**Mus musculus Dnah10 (Dynein, axonemal, heavy chain 10) [D3YYQ8]**

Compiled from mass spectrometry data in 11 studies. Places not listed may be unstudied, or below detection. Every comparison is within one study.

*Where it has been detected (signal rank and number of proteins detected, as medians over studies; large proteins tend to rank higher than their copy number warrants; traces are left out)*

sperm  #270 of 4600 (2 studies, 260 to 280)
plantaris muscle  #74 of 300 (1 study)
tendon  #360 of 2300 (1 study)
ear dermis  #770 of 2000 (1 study)
back skin dermis  #860 of 1900 (1 study)
bloodstream-form parasites (Trypanosoma brucei brucei with Mus musculus)  #2200 of 5300 (1 study)
blood basophils  #2100 of 3700 (1 study)
gonadal white adipocytes  #3400 of 7600 (1 study)
forebrain  #4500 of 7600 (1 study)

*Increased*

CD19+ B cells sorted from lymph nodes of adult C57BL/6 mice; LPS and IL-4 (24 h) vs naive: 11x (n=3)
B cells purified from lymph nodes of adult C57BL/6 mice; anti-IgM + IL-4 (40 h) vs naive: quantified only in IgM + IL-4 (n=3)

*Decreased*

oocyte-like cells (mini-oocytes) induced in culture from mouse embryonic stem cells vs fully grown oocytes collected from ovaries of mice; 4F mini-oocytes (day 21) vs in vivo fully grown oocytes: 2.6x (n=3)
oocyte-like cells (mini-oocytes) induced in culture from mouse embryonic stem cells vs fully grown oocytes collected from ovaries of mice; 8F mini-oocytes (day 21) vs in vivo fully grown oocytes: 3.8x (n=3)